# Mus musculus Sec23ip, SEC23-interacting protein [Q6NZC7] (entries 1 to 181 of 363)

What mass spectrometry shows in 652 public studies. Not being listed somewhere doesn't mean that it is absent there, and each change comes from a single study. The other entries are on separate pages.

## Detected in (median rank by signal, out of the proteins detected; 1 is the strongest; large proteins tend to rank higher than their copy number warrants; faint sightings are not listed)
cortical astrocytes  rank 130 of 6500 (1 study)
NSC-34 cells  rank 140 of 6300 (1 study)
N9 microglia  rank 280 of 6300 (1 study)
MH22a cells  rank 370 of 6300 (1 study)
B16 cells  rank 350 of 5600 (1 study)
LLC cells  rank 390 of 5500 (1 study)
Th17 cells  rank 550 of 6000 (1 study)
RAW264.7 cells (Mus musculus with Streptococcus suis)  rank 380 of 2800 (1 study)
spermatocytes  rank 610 of 7000 (1 study)
B16-F10 cells  rank 670 of 7400 (1 study)
lung fibroblasts  rank 690 of 7100 (1 study)
spermatogonia  rank 650 of 5900 (2 studies, 420 to 870)
round spermatids  rank 660 of 6100 (2 studies, 560 to 770)
cancer-associated fibroblasts  rank 640 of 5500 (1 study)
CGR8 cells  rank 680 of 6000 (1 study)
lymph node T cells  rank 730 of 7000 (1 study)
skin fibroblasts  rank 660 of 5400 (1 study)
pancreatic islets  rank 700 of 5700 (6 studies, 380 to 1000)
sublingual gland  rank 580 of 3900 (1 study)
orthotopic ovarian tumor  rank 290 of 930 (1 study)
testis  rank 700 of 5500 (8 studies, middle half 510 to 820)
somatosensory cortex  rank 150 of 250 (1 study)
lineage-negative bone marrow cells  rank 610 of 4000 (1 study)
embryo head  rank 840 of 7400 (1 study)
ML-1 cells  rank 820 of 7000 (1 study)
cardiac endothelial cells  rank 450 of 2100 (1 study)
liver sinusoidal endothelial cells  rank 790 of 6500 (1 study)
fibroblasts  rank 790 of 6400 (2 studies, 510 to 1100)
Th2 cells  rank 860 of 7200 (2 studies, 430 to 1300)
submandibular gland  rank 640 of 3900 (1 study)
hepatoma cells  rank 1000 of 8600 (1 study)
pancreas  rank 920 of 7000 (3 studies, 350 to 1100)
spinal cord neural stem cells  rank 810 of 5400 (1 study)
pericytes  rank 800 of 5000 (1 study)
tenocytes  rank 890 of 6200 (1 study)
embryonic cerebral cortex  rank 890 of 6200 (2 studies, 480 to 1300)
MIN6 cells  rank 860 of 5600 (2 studies, 760 to 950)
gonadal white adipocytes  rank 1000 of 7600 (1 study)
lacrimal gland  rank 440 of 1500 (1 study)
glomeruli  rank 1200 of 9700 (1 study)
blood progenitor cells  rank 1100 of 8300 (1 study)
bone marrow inflammatory monocytes  rank 1000 of 6700 (1 study)
forebrain excitatory neurons  rank 880 of 4700 (1 study)
IMG microglial cells  rank 1100 of 7700 (2 studies, 1000 to 1300)
iKras PDAC cells  rank 930 of 5100 (1 study)
activated B cells  rank 1200 of 7800 (2 studies, 1000 to 1300)
intestinal epithelial cells  rank 1100 of 7300 (1 study)
podocytes  rank 1000 of 5500 (2 studies, 920 to 1100)
Paneth cells (Mus musculus with Salmonella enterica)  rank 920 of 4600 (1 study)
Paneth cells  rank 970 of 4600 (1 study)
neocortex  rank 1100 of 5100 (1 study)
thalamus  rank 1400 of 8800 (1 study)
posterior presomitic mesoderm  rank 1300 of 7400 (1 study)
sperm  rank 1000 of 4600 (2 studies, 830 to 1200)
LM3 cells  rank 1100 of 5800 (1 study)
anterior presomitic mesoderm  rank 1300 of 7500 (1 study)
somites  rank 1300 of 7500 (1 study)
nucleus pulposus  rank 1000 of 4300 (1 study)
NCU10K cells  rank 930 of 3600 (1 study)
diaphragm  rank 1200 of 6100 (1 study)
liver endothelial cells  rank 1000 of 4100 (1 study)
calvarial osteoblasts  rank 1100 of 4800 (1 study)
NIH-3T3 cells  rank 1100 of 4900 (7 studies, 570 to 1400)
spinal cord macrophages  rank 1500 of 8400 (1 study)
cardiac outflow tract  rank 1300 of 6200 (1 study)
forebrain  rank 1400 of 7600 (1 study)
AML cells  rank 1200 of 5600 (1 study)
cytotoxic T cells  rank 1300 of 6600 (5 studies, 1300 to 1600)
paw skin  rank 1400 of 6900 (2 studies, 1200 to 1500)
head  rank 1300 of 5800 (1 study)
leukemia stem cells  rank 1300 of 6100 (2 studies, 1100 to 1500)
adipose tissue  rank 1400 of 6500 (1 study)
preosteoclasts  rank 1300 of 5600 (1 study)
TtT/GF cells  rank 760 of 2000 (1 study)
embryonic fibroblasts  rank 1200 of 5000 (25 studies, middle half 900 to 1500)
CD8+ T cells  rank 1400 of 6500 (15 studies, middle half 1200 to 1800)
pancreatic epithelial cells  rank 1300 of 5400 (1 study)
proximal colon  rank 1300 of 5900 (1 study)
T cells  rank 1400 of 6100 (3 studies, 1100 to 1600)
visceral adipose tissue  rank 1400 of 6300 (2 studies, 630 to 2200)
spleen T cells  rank 1000 of 3300 (1 study)
activated splenocytes  rank 1300 of 5000 (1 study)
embryo  rank 1300 of 5400 (2 studies, 1200 to 1500)
lens  rank 1000 of 3100 (2 studies, 890 to 1100)
dentate gyrus granule cell layer  rank 1100 of 3700 (1 study)
kidney medullary cells  rank 1200 of 4200 (1 study)
Hepa 1-6 cells  rank 1500 of 6100 (2 studies, 590 to 2300)
ovary  rank 1600 of 6900 (2 studies, 1500 to 1600)
spleen  rank 1500 of 6600 (11 studies, middle half 1200 to 1700)
muscle stem cells  rank 1400 of 5900 (2 studies, 1200 to 1700)
bEnd.3 cells  rank 1400 of 5300 (2 studies, 1200 to 1600)
spinal cord stem cell cultures  rank 1300 of 4900 (1 study)
thoracic aorta  rank 1700 of 7900 (1 study)
lung tumor  rank 1400 of 5000 (2 studies, 1200 to 1500)
back skin  rank 1200 of 3600 (1 study)
B cells  rank 1500 of 6000 (3 studies, 1100 to 1700)
right atrium  rank 1400 of 5500 (2 studies, 1300 to 1600)
cortical thymic epithelial cells  rank 1100 of 2900 (1 study)
retina  rank 1300 of 4500 (9 studies, middle half 860 to 2400)
left atrium  rank 1400 of 5300 (2 studies, 1300 to 1600)
distal colon  rank 1500 of 6000 (1 study)
CD4+ T cells  rank 1700 of 7100 (7 studies, 860 to 2800)
subcutaneous adipose tissue  rank 1600 of 6200 (2 studies, 630 to 2500)
reprogrammed hepatocytes  rank 1200 of 3800 (1 study)
gastruloids  rank 1400 of 5000 (1 study)
blood myeloid cells  rank 1600 of 6000 (1 study)
MutuDC cells  rank 1600 of 6400 (1 study)
forepaw  rank 1200 of 3500 (1 study)
prostate  rank 1100 of 3100 (2 studies, 960 to 1300)
aortic root  rank 1000 of 2400 (1 study)
Ba/F3 cells  rank 1400 of 4900 (3 studies, 1200 to 1500)
cortico-hippocampal neurons  rank 1300 of 3800 (1 study)
pluripotent stem cells  rank 1700 of 7000 (1 study)
thymus  rank 1800 of 7800 (3 studies, 580 to 2300)
C2C12 cells  rank 1600 of 6100 (2 studies, 1200 to 2000)
cortical projection neurons  rank 790 of 1400 (1 study)
hippocampal neurons  rank 1800 of 7300 (2 studies, 1400 to 2200)
cortex  rank 1500 of 5400 (2 studies, 1200 to 1900)
3T3-L1 adipocytes  rank 1100 of 3000 (1 study)
prefrontal cortex  rank 1600 of 6200 (3 studies, 1600 to 2000)
ileum  rank 1600 of 6100 (1 study)
bone marrow monocytes  rank 1300 of 4100 (1 study)
epididymal white adipose tissue  rank 1600 of 5500 (4 studies, 1200 to 1900)
primary myoblasts  rank 1500 of 5000 (2 studies, 1300 to 1700)
AML12 cells  rank 1300 of 4100 (3 studies, 990 to 1500)
cortical neurons (Mus musculus with West Nile virus)  rank 1500 of 4800 (1 study)
kidney glomerulus  rank 2000 of 8800 (1 study)
cecal submucosal edema  rank 980 of 2100 (1 study)
cortical neurons  rank 1600 of 5500 (7 studies, 1200 to 2700)
neural progenitor cells  rank 1500 of 4600 (2 studies, 1000 to 1900)
bone marrow-derived macrophages  rank 1600 of 5600 (10 studies, middle half 1300 to 1900)
glomerular endothelial cells  rank 1400 of 4000 (1 study)
BV-2 cells  rank 1700 of 6000 (5 studies, 760 to 2100)
lymph node fibroblastic reticular cells  rank 1100 of 2800 (1 study)
stomach  rank 1900 of 7700 (3 studies, 1600 to 2000)
lung  rank 1700 of 5700 (18 studies, middle half 1200 to 2000)
astrocytes  rank 1800 of 6800 (2 studies, 1500 to 2100)
neural stem cells  rank 1400 of 4000 (3 studies, 1200 to 1800)
Pfa1 embryonic fibroblasts  rank 1200 of 2800 (1 study)
neural retina  rank 1800 of 6200 (2 studies, 1600 to 1900)
colon epithelium (Mus musculus with Citrobacter rodentium)  rank 1800 of 6300 (1 study)
MII oocytes  rank 1600 of 5200 (3 studies, 1600 to 2000)
granulosa cells  rank 1300 of 3200 (1 study)
muscle satellite cells  rank 1200 of 2700 (1 study)
preCFU-E bone marrow progenitors  rank 1500 of 4400 (1 study)
immortalized bone marrow-derived macrophages  rank 1500 of 4400 (5 studies, 970 to 2200)
spleen B cells  rank 1800 of 5900 (2 studies, 1700 to 1800)
brown adipose tissue  rank 1600 of 4600 (7 studies, 780 to 2900)
pancreatic cancer organoids  rank 1600 of 5100 (1 study)
cortical cultures (Mus musculus with Human alphaherpesvirus 1)  rank 1500 of 4100 (1 study)
brain endothelial cells  rank 1500 of 4300 (5 studies, 1300 to 2100)
mast cells  rank 1900 of 6600 (1 study)
liver  rank 1700 of 5100 (75 studies, middle half 1300 to 2100)
embryonic stem cells  rank 1700 of 5000 (25 studies, middle half 1300 to 1900)
colon epithelial cells  rank 1600 of 4700 (5 studies, 1100 to 2000)
Neuro-2a cells  rank 2000 of 6900 (3 studies, 1900 to 2800)
T-cell blasts  rank 1500 of 4100 (1 study)
small cell lung cancer cells  rank 1800 of 5700 (1 study)
dorsal root ganglion  rank 2100 of 7900 (3 studies, 990 to 2300)
intestine  rank 1800 of 6000 (4 studies, 1000 to 3800)
Pfa1 cells  rank 1500 of 4100 (1 study)
mIMCD-3 cells  rank 1700 of 5100 (2 studies)
peritoneal mast cells  rank 1600 of 4700 (1 study)
large intestine  rank 2000 of 7300 (1 study)
kidney  rank 1800 of 5700 (21 studies, middle half 1600 to 2100)
gastric epithelial cells  rank 1600 of 4400 (1 study)
immortalized macrophages  rank 1700 of 4900 (1 study)
type II pneumocytes  rank 980 of 1600 (1 study)
bone marrow pro/pre-B cells  rank 1600 of 4200 (1 study)
peritoneal exudate cells  rank 1700 of 4700 (1 study)
intestinal crypts  rank 1500 of 3800 (2 studies, 1100 to 1900)
cerebellum  rank 1900 of 5700 (8 studies, middle half 1400 to 2100)
bone marrow  rank 2000 of 6200 (3 studies, 740 to 2300)
natural killer cells  rank 1700 of 4600 (1 study)
tendon  rank 1400 of 3000 (2 studies, 910 to 1800)
cultured microglia  rank 2100 of 7000 (1 study)
BMA3.1A7 cells  rank 1900 of 5500 (1 study)
lung tumor-derived cells  rank 1100 of 1800 (1 study)
small intestine  rank 2000 of 6000 (2 studies, 1100 to 2800)
naive CD4+ T cells  rank 1600 of 3800 (3 studies, 1500 to 1600)
reticulocytes  rank 1300 of 2500 (1 study)